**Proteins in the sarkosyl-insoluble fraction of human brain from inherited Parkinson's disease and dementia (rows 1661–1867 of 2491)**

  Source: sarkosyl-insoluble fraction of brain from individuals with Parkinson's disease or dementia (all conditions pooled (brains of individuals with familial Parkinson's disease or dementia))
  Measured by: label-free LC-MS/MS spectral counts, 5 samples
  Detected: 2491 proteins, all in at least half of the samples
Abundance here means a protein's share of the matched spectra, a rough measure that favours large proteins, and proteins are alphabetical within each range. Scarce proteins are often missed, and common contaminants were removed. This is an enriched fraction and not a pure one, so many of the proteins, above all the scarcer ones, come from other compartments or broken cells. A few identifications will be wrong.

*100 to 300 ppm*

| gene | protein name | known location |
| --- | --- | --- |
| AKAP5 | A-kinase anchor protein 5 | postsynaptic recycling endosome membrane and cell projection |
| APBB1 | Amyloid beta precursor protein binding family B member 1 | cell membrane and cytoplasm |
| ATP6V1G1 | V-type proton ATPase subunit G 1 | apical cell membrane |
| CHMP4B | Charged multivesicular body protein 4b | cytoplasm and cytosol |
| COQ10B | Coenzyme Q-binding protein COQ10 homolog B, mitochondrial | mitochondrion |
| FASTKD5 | FAST kinase domain-containing protein 5, mitochondrial | mitochondrion |
| FERRY3 | Ferry endosomal RAB5 effector complex subunit 3 | cytoplasm and early endosome |
| FGF1 | Fibroblast growth factor 1 | secreted and cytoplasm |
| IQSEC3 | IQ motif and SEC7 domain-containing protein 3 | cytoplasm and postsynaptic density |
| KLC1 | Kinesin light chain 1 | cell projection and growth cone |
| LZTFL1 | Leucine zipper transcription factor-like protein 1 | cytoplasm |
| MYDGF | Myeloid-derived growth factor | secreted and endoplasmic reticulum |
| NPLOC4 | Nuclear protein localization protein 4 homolog | cytoplasm and cytosol |
| PPID | Peptidyl-prolyl cis-trans isomerase D | cytoplasm and nucleus |
| PPP1R21 | Protein phosphatase 1 regulatory subunit 21 | early endosome |
| PRPF8 | Pre-mRNA-processing-splicing factor 8 | nucleus |
| RANBP2 | E3 SUMO-protein ligase RanBP2 | nucleus and nuclear pore complex |
| RPL7A | Large ribosomal subunit protein eL8 | cytoplasm |
| RTN1 | Reticulon-1 | endoplasmic reticulum and Golgi |
| SH3KBP1 | SH3 domain-containing kinase-binding protein 1 | cytoplasm and cytoskeleton |
| SNRNP70 | U1 small nuclear ribonucleoprotein 70 kDa | nucleus and nucleoplasm |
| SRI | Sorcin | cytoplasm and sarcoplasmic reticulum membrane |
| STX7 | Syntaxin-7 | early endosome membrane |
| THY1 | Thy-1 membrane glycoprotein | cell membrane |
| TRUB1 | Pseudouridylate synthase TRUB1 | nucleus and cytoplasm |

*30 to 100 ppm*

| symbol | protein | known location |
| --- | --- | --- |
| ABCF1 | ATP-binding cassette sub-family F member 1 | cytoplasm and nucleus |
| ACOT8 | Acyl-coenzyme A thioesterase 8 | peroxisome |
| ADGRB1 | Adhesion G protein-coupled receptor B1 | cell membrane and cell projection |
| AGPAT3 | 1-acyl-sn-glycerol-3-phosphate acyltransferase gamma | endoplasmic reticulum and nucleus |
| ANKS1A | Ankyrin repeat and SAM domain-containing protein 1A | cytoplasm and cell projection |
| ANP32A | Acidic leucine-rich nuclear phosphoprotein 32 family member A | nucleus and cytoplasm |
| APEX1 | DNA repair nuclease/redox regulator APEX1 | nucleus and nucleolus |
| ARAP2 | Arf-GAP with Rho-GAP domain, ANK repeat and PH domain-containing protein 2 | cytoplasm |
| ARF5 | ADP-ribosylation factor 5 | Golgi and cytoplasm |
| ARFGEF3 | Brefeldin A-inhibited guanine nucleotide-exchange protein 3 | cytoplasm and cytoplasmic vesicle |
| ARGLU1 | Arginine and glutamate-rich protein 1 | nucleus and chromosome |
| ARHGEF2 | Rho guanine nucleotide exchange factor 2 | cytoplasm and cytoskeleton |
| ARL1 | ADP-ribosylation factor-like protein 1 | Golgi and membrane |
| ARPP19 | cAMP-regulated phosphoprotein 19 | cytoplasm |
| ASMTL | Probable bifunctional dTTP/UTP pyrophosphatase/methyltransferase protein |  |
| ATOX1 | Copper transport protein ATOX1 |  |
| ATP1B2 | Sodium/potassium-transporting ATPase subunit beta-2 | cell membrane |
| C2CD4C | C2 calcium-dependent domain-containing protein 4C |  |
| CA4 | Carbonic anhydrase 4 | cell membrane |
| CALB1 | Calbindin |  |
| CARNS1 | Carnosine synthase 1 |  |
| CELF3 | CUGBP Elav-like family member 3 | nucleus and cytoplasm |
| CHD4 | Chromodomain-helicase-DNA-binding protein 4 | nucleus and cytoplasm |
| CHN1 | N-chimaerin |  |
| CIRBP | Cold-inducible RNA-binding protein | nucleus and nucleoplasm |
| CLINT1 | Clathrin interactor 1 | cytoplasm and perinuclear region |
| COL3A1 | Collagen alpha-1(III) chain | secreted and extracellular space |
| COPS5 | COP9 signalosome complex subunit 5 | cytoplasm and cytosol |
| CPSF6 | Cleavage and polyadenylation specificity factor subunit 6 | nucleus and nucleoplasm |
| CRBN | Protein cereblon | cytoplasm and nucleus |
| CTBP1 | C-terminal-binding protein 1 | cytoplasm and nucleus |
| DCTN3 | Dynactin subunit 3 | cytoplasm and cytoskeleton |
| DCUN1D1 | DCN1-like protein 1 | nucleus and cytoplasm |
| DDX42 | ATP-dependent RNA helicase DDX42 | cytoplasm and nucleus |
| DENND10 | DENN domain-containing protein 10 | late endosome |
| DIRAS1 | GTP-binding protein Di-Ras1 | cell membrane |
| DNAJB4 | DnaJ homolog subfamily B member 4 | cytoplasm and cell membrane |
| DYNLT1 | Dynein light chain Tctex-type 1 | Golgi and cytoplasm |
| EEF1D | Elongation factor 1-delta | nucleus |
| EEF1G | Elongation factor 1-gamma |  |
| EIF3B | Eukaryotic translation initiation factor 3 subunit B | cytoplasm and stress granule |
| EIF3I | Eukaryotic translation initiation factor 3 subunit I | cytoplasm |
| EPS15L1 | Epidermal growth factor receptor substrate 15-like 1 | cell membrane and nucleus |
| EWSR1 | RNA-binding protein EWS | nucleus and cytoplasm |
| EXOC2 | Exocyst complex component 2 | midbody and midbody ring |
| EXOC4 | Exocyst complex component 4 | midbody and midbody ring |
| FDXR | NADPH:adrenodoxin oxidoreductase, mitochondrial | mitochondrion |
| FSD1 | Fibronectin type III and SPRY domain-containing protein 1 | cytoplasm and cytoskeleton |
| GLTP | Glycolipid transfer protein | cytoplasm |
| GNAS | Guanine nucleotide-binding protein G(s) subunit alpha isoforms short | cell membrane |
| GNG5 | Guanine nucleotide-binding protein G(I)/G(S)/G(O) subunit gamma-5 | cell membrane |
| GRK5 | G protein-coupled receptor kinase 5 | cytoplasm and nucleus |
| GSPT2 | Eukaryotic peptide chain release factor GTP-binding subunit ERF3B | cytoplasm |
| HARS1 | Histidine--tRNA ligase, cytoplasmic | cytoplasm |
| HDHD2 | Haloacid dehalogenase-like hydrolase domain-containing protein 2 |  |
| HIP1 | Huntingtin-interacting protein 1 | cytoplasm and nucleus |
| HMGN2 | Non-histone chromosomal protein HMG-17 | nucleus and cytoplasm |
| IFI16 | Gamma-interferon-inducible protein 16 | nucleus and cytoplasm |
| ISOC1 | Isochorismatase domain-containing protein 1 |  |
| ITGB1 | Integrin beta-1 | cell membrane and cell projection |
| JCAD | Junctional cadherin 5-associated protein | cell junction and adherens junction |
| LETM1 | Mitochondrial proton/calcium exchanger protein | mitochondrion |
| LMAN1 | Protein ERGIC-53 | endoplasmic reticulum and Golgi |
| MACROH2A1 | Core histone macro-H2A.1 | nucleus and chromosome |
| MAOA | Amine oxidase [flavin-containing] A | mitochondrion |
| MAPK3 | Mitogen-activated protein kinase 3 | cytoplasm and nucleus |
| MAPK8 | Mitogen-activated protein kinase 8 | cytoplasm and nucleus |
| MARS1 | Methionine--tRNA ligase, cytoplasmic | cytoplasm and cytosol |
| MAST1 | Microtubule-associated serine/threonine-protein kinase 1 | cell membrane and cytoplasm |
| ME3 | NADP-dependent malic enzyme, mitochondrial | mitochondrion |
| MFN2 | Mitofusin-2 | mitochondrion |
| MICAL1 | [F-actin]-monooxygenase MICAL1 | cytoplasm and cytoskeleton |
| MIPEP | Mitochondrial intermediate peptidase | mitochondrion |
| MLEC | Malectin | endoplasmic reticulum |
| MRI1 | Methylthioribose-1-phosphate isomerase | nucleus and cytoplasm |
| MRPL45 | Large ribosomal subunit protein mL45 | mitochondrion |
| MRPL49 | Large ribosomal subunit protein mL49 | mitochondrion |
| NACA | Nascent polypeptide-associated complex subunit alpha | cytoplasm and nucleus |
| NAGK | N-acetyl-D-glucosamine kinase |  |
| NANS | N-acetylneuraminate-9-phosphate synthase |  |
| NARS1 | Asparagine--tRNA ligase, cytoplasmic | cytoplasm |
| NCS1 | Neuronal calcium sensor 1 | Golgi and postsynaptic density |
| NDUFA2 | NADH dehydrogenase [ubiquinone] 1 alpha subcomplex subunit 2 | mitochondrion |
| NDUFA7 | NADH dehydrogenase [ubiquinone] 1 alpha subcomplex subunit 7 | mitochondrion |
| NLGN4X | Neuroligin-4, X-linked | cell membrane and postsynaptic density membrane |
| NME2 | Nucleoside diphosphate kinase B | cytoplasm and cell projection |
| NOVA1 | RNA-binding protein Nova-1 | nucleus |
| NPTX1 | Neuronal pentraxin-1 | secreted and cytoplasmic vesicle |
| NQO1 | NAD(P)H dehydrogenase [quinone] 1 | cytoplasm and cytosol |
| NUDCD2 | NudC domain-containing protein 2 | chromosome and centromere |
| NUDCD3 | NudC domain-containing protein 3 |  |
| NUDT12 | NAD-capped RNA hydrolase NUDT12 | cytoplasm and peroxisome |
| OSBPL1A | Oxysterol-binding protein-related protein 1 | late endosome |
| PDE1A | Dual specificity calcium/calmodulin-dependent 3',5'-cyclic nucleotide phosphodiesterase 1A |  |
| PDE4D | 3',5'-cyclic-AMP phosphodiesterase 4D | apical cell membrane and cytoplasm |
| PDIA4 | Protein disulfide-isomerase A4 | endoplasmic reticulum and melanosome |
| PEAK1 | Inactive tyrosine-protein kinase PEAK1 | cytoplasm and cytoskeleton |
| PHAF1 | Phagosome assembly factor 1 | cytoplasm and preautophagosomal structure |
| PHLDA3 | Pleckstrin homology-like domain family A member 3 | cytoplasm and membrane |
| PHLDB1 | Pleckstrin homology-like domain family B member 1 |  |
| PITPNM3 | Membrane-associated phosphatidylinositol transfer protein 3 | endomembrane system |
| PLIN3 | Perilipin-3 | lipid droplet and endosome membrane |
| PLXNA4 | Plexin-A4 | cell membrane |
| PMM1 | Phosphomannomutase 1 | cytoplasm |
| POLDIP2 | Polymerase delta-interacting protein 2 | mitochondrion and nucleus |
| PPA1 | Inorganic pyrophosphatase | cytoplasm |
| PPM1H | Protein phosphatase 1H | nucleus and cytoplasm |
| PPP1CC | Serine/threonine-protein phosphatase PP1-gamma catalytic subunit | cytoplasm and nucleus |
| PPP1R12A | Protein phosphatase 1 regulatory subunit 12A | cytoplasm and cytoskeleton |
| PPT1 | Palmitoyl-protein thioesterase 1 | lysosome and secreted |
| PRICKLE1 | Prickle-like protein 1 | nucleus and cytoplasm |
| PRICKLE2 | Prickle-like protein 2 | nucleus |
| PRKAA2 | 5'-AMP-activated protein kinase catalytic subunit alpha-2 | cytoplasm and nucleus |
| PRKAR1B | cAMP-dependent protein kinase type I-beta regulatory subunit | cell membrane |
| PRKN | E3 ubiquitin-protein ligase parkin | cytoplasm and cytosol |
| PRODH | Proline dehydrogenase 1, mitochondrial | mitochondrion |
| PRP4K | Serine/threonine-protein kinase PRP4 homolog | nucleus and chromosome |
| PRPF19 | Pre-mRNA-processing factor 19 | nucleus and nucleoplasm |
| PRPF31 | U4/U6 small nuclear ribonucleoprotein Prp31 | nucleus and cajal body |
| PRPF6 | Pre-mRNA-processing factor 6 | nucleus and nucleoplasm |
| PSMC5 | 26S proteasome regulatory subunit 8 | cytoplasm and nucleus |
| PSMD11 | 26S proteasome non-ATPase regulatory subunit 11 | nucleus and cytoplasm |
| PTRH2 | Peptidyl-tRNA hydrolase 2, mitochondrial | mitochondrion |
| PTRHD1 | Putative peptidyl-tRNA hydrolase PTRHD1 |  |
| PUM1 | Pumilio homolog 1 | cytoplasm and p-body |
| QRSL1 | Glutamyl-tRNA(Gln) amidotransferase subunit A, mitochondrial | mitochondrion |
| RAB23 | Ras-related protein Rab-23 | cell membrane and cytoplasm |
| RAB8B | Ras-related protein Rab-8B | cell membrane and cytoplasmic vesicle |
| RABGGTA | Geranylgeranyl transferase type-2 subunit alpha |  |
| RABL2A | Rab-like protein 2A |  |
| RABL3 | Rab-like protein 3 |  |
| RALYL | RNA-binding Raly-like protein |  |
| RAP2B | Ras-related protein Rap-2b | recycling endosome membrane |
| RBBP4 | Histone-binding protein RBBP4 | nucleus and chromosome |
| RCN1 | Reticulocalbin-1 | endoplasmic reticulum |
| REEP5 | Receptor expression-enhancing protein 5 | endoplasmic reticulum and sarcoplasmic reticulum membrane |
| RNF34 | E3 ubiquitin-protein ligase RNF34 | cell membrane and endomembrane system |
| ROBO2 | Roundabout homolog 2 | membrane |
| RPL12 | Large ribosomal subunit protein uL11 | cytoplasm |
| RPL17 | Large ribosomal subunit protein uL22 | cytoplasm |
| RPL37A | Large ribosomal subunit protein eL43 | cytoplasm |
| RPS16 | Small ribosomal subunit protein uS9 | cytoplasm and nucleus |
| RPS4X | Small ribosomal subunit protein eS4, X isoform | cytoplasm and nucleus |
| RPS7 | Small ribosomal subunit protein eS7 | cytoplasm and cytoskeleton |
| SAMM50 | Sorting and assembly machinery component 50 homolog | mitochondrion and cytoplasm |
| SEC16A | Protein transport protein Sec16A | endoplasmic reticulum and Golgi |
| SEH1L | Nucleoporin SEH1 | chromosome and centromere |
| SF3B2 | Splicing factor 3B subunit 2 | nucleus |
| SKIC8 | Superkiller complex protein 8 | nucleus and cytoplasm |
| SLC14A1 | Urea transporter 1 | cell membrane and basolateral cell membrane |
| SLC4A10 | Sodium-driven chloride bicarbonate exchanger | basolateral cell membrane and apical cell membrane |
| SNRPD1 | Small nuclear ribonucleoprotein Sm D1 | cytoplasm and cytosol |
| SNX12 | Sorting nexin-12 | membrane |
| SNX6 | Sorting nexin-6 | early endosome and early endosome membrane |
| SPARCL1 | SPARC-like protein 1 | secreted and extracellular space |
| SRGAP3 | SLIT-ROBO Rho GTPase-activating protein 3 |  |
| SRRM1 | Serine/arginine repetitive matrix protein 1 | nucleus |
| SRSF1 | Serine/arginine-rich splicing factor 1 | cytoplasm and nucleus |
| STK32C | Serine/threonine-protein kinase 32C |  |
| STRN | Striatin | cytoplasm and membrane |
| SVIP | Small VCP/p97-interacting protein | membrane and smooth endoplasmic reticulum membrane |
| TARS1 | Threonine--tRNA ligase 1, cytoplasmic | cytoplasm |
| TFAM | Transcription factor A, mitochondrial | mitochondrion |
| THOC3 | THO complex subunit 3 | nucleus |
| TMEM263 | Transmembrane protein 263 | membrane |
| TPD52 | Tumor protein D52 |  |
| TRIP11 | Thyroid receptor-interacting protein 11 | Golgi and cytoplasm |
| TRMU | Mitochondrial tRNA-specific 2-thiouridylase 1 | mitochondrion |
| TSNAX | Translin-associated protein X | cytoplasm and perinuclear region |
| TXNDC5 | Thioredoxin domain-containing protein 5 | endoplasmic reticulum |
| U2SURP | U2 snRNP-associated SURP motif-containing protein | nucleus |
| UBXN1 | UBX domain-containing protein 1 | cytoplasm |
| UFM1 | Ubiquitin-fold modifier 1 | nucleus and cytoplasm |
| VAT1L | Synaptic vesicle membrane protein VAT-1 homolog-like |  |
| VPS11 | Vacuolar protein sorting-associated protein 11 homolog | endosome and late endosome membrane |
| VPS16 | Vacuolar protein sorting-associated protein 16 homolog | late endosome membrane and lysosome |
| VPS39 | Vam6/Vps39-like protein | cytoplasm and lysosome |
| VPS45 | Vacuolar protein sorting-associated protein 45 | Golgi and endosome membrane |
| WDR13 | WD repeat-containing protein 13 | nucleus |
| YTHDF1 | YTH domain-containing family protein 1 | cytoplasm and p-body |
| ZC3H14 | Zinc finger CCCH domain-containing protein 14 | nucleus and cytoplasm |
| ZNF326 | DBIRD complex subunit ZNF326 | nucleus |